Rattus norvegicus Tcea1 – Transcription elongation factor A protein 1 [Q4KLL0]

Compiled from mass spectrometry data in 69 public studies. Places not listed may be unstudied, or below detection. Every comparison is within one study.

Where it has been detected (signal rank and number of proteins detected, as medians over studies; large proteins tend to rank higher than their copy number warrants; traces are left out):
INS-1E cells [rank 730 of 6300 (2 studies, 670 to 790)]
spleen [rank 500 of 2600 (1 study)]
oligodendrocyte precursor cells [rank 580 of 3400 (1 study)]
INS-1 cells [rank 710 of 5000 (1 study)]
PC12 cells [rank 660 of 3600 (3 studies, 520 to 1700)]
heart primordium [rank 980 of 7200 (1 study)]
NR8383 cells [rank 930 of 6000 (1 study)]
thymus [rank 760 of 3800 (1 study)]
INS-1 832/13 cells [rank 740 of 3200 (1 study)]
cerebellum molecular layer [rank 930 of 5100 (1 study)]
primitive heart tube [rank 1100 of 7100 (1 study)]
R28 cells [rank 970 of 4200 (1 study)]
cerebellar white matter [rank 1100 of 4900 (1 study)]
glomerulus [rank 1300 of 6200 (1 study)]
spermatocytes [rank 1100 of 4300 (1 study)]
lung [rank 1300 of 5100 (3 studies, 1100 to 1400)]
astrocytes [rank 1200 of 3700 (1 study)]
C6 cells [rank 710 of 1300 (1 study)]
spermatids [rank 1400 of 4200 (1 study)]
kidney tubules [rank 1600 of 5900 (1 study)]
prostate [rank 1300 of 3900 (1 study)]
kidney [rank 1500 of 5100 (5 studies, 1300 to 2100)]
testis [rank 1200 of 2900 (3 studies, 930 to 1200)]
Sertoli cells [rank 1500 of 4400 (1 study)]
RCS cells [rank 1400 of 3400 (1 study)]
lateral septum [rank 1500 of 3800 (1 study)]
cardiomyocytes [rank 1500 of 3500 (4 studies, 760 to 2100)]
submandibular gland [rank 1700 of 4700 (1 study)]
cortical neurons [rank 1500 of 3300 (2 studies, 1200 to 1800)]
cultured neuronal cells [rank 2100 of 6300 (1 study)]
skeletal muscle [rank 1500 of 3400 (1 study)]
bone marrow mesenchymal stromal cells [rank 2300 of 7300 (1 study)]
ovary [rank 1300 of 2400 (1 study)]
colon [rank 1200 of 1800 (1 study)]
cardiomyocyte-neuron co-culture [rank 1400 of 2500 (1 study)]
spinal cord [rank 2000 of 4900 (3 studies, 1400 to 3900)]
liver [rank 1700 of 3500 (10 studies, middle half 1500 to 1900)]
hippocampus [rank 2200 of 5600 (5 studies, 2000 to 3400)]
nucleus accumbens [rank 2300 of 5900 (2 studies, 2200 to 2400)]
medial prefrontal cortex [rank 2000 of 4500 (1 study)]
heart ventricle [rank 1400 of 2100 (1 study)]
brain [rank 1800 of 3400 (4 studies, 1300 to 2600)]
heart [rank 2100 of 4400 (7 studies, 590 to 2900)]
neurointermediate lobe of pituitary [rank 2800 of 7400 (2 studies, 2000 to 3600)]
cardiac fibroblasts [rank 1900 of 2800 (1 study)]
right atrium [rank 2800 of 5700 (1 study)]
right ventricle [rank 2800 of 5300 (1 study)]
left atrium [rank 3000 of 5600 (1 study)]
trigeminal ganglion [rank 2700 of 4800 (1 study)]
left ventricle [rank 2900 of 5400 (1 study)]
heart left ventricle [rank 2500 of 3900 (1 study)]
atrial cardiomyocytes [rank 2700 of 4400 (1 study)]
medial amygdala [rank 2800 of 4500 (1 study)]
frontal cortex [rank 3600 of 6700 (1 study)]

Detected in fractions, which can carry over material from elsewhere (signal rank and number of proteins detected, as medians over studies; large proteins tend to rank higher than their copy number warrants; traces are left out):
INS-1E cells, cytoplasm [rank 510 of 6800 (1 study)]
PC12 cells, culture medium [rank 550 of 1900 (1 study)]
INS-1E cells, membranes [rank 1900 of 9300 (1 study)]

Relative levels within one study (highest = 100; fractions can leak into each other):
spleen 100, testis 30, lung 22, kidney 20, down to heart 12
testis 100, lung 74, kidney 58, skeletal muscle 43
fractions of INS-1E cells: cytoplasm 100, whole 43, membranes 15, nucleus 4

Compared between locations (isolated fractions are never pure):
cytoplasm vs total lysate — Rattus norvegicus INS-1E cells — 1.7-fold higher (n=3)
membrane fraction vs total lysate — Rattus norvegicus INS-1E cells — 3.5-fold lower (n=3)
nucleus vs total lysate — Rattus norvegicus INS-1E cells — 9.8-fold lower (n=3)
testis vs liver, both fresh frozen — Rattus norvegicus — 1.7-fold higher (n=4)
testis vs kidney — Rattus norvegicus — 1.8-fold higher (n=4)